## PC 19:1_18:2

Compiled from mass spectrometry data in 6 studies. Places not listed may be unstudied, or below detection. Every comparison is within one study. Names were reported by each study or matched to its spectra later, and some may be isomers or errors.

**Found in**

  ear skin (Mus musculus)	2 studies
  A375 cells (Homo sapiens)	1 study
  MIA PaCa-2 cells (Homo sapiens)	1 study
  RCC4 cells (Homo sapiens)	1 study
  adrenal gland (Mus musculus)	1 study
  brown adipose tissue (Mus musculus)	1 study
  liver (Mus musculus)	1 study
  small intestine (Mus musculus)	1 study
  white adipose tissue (Mus musculus)	1 study
  adipose tissue (Mus musculus)	1 study

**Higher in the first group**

  human A375 melanoma cells | vemurafenib-resistant vs parental | 1.8x (n=4)
  liver of 8-10 week old male C57BL/6J mice | Fads2 knockout vs wild type | 1.9x (n=3)

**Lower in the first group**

  ear skin of mice at 10 weeks of age | Spade vs wild type at 10 weeks | 2.3x (n=3)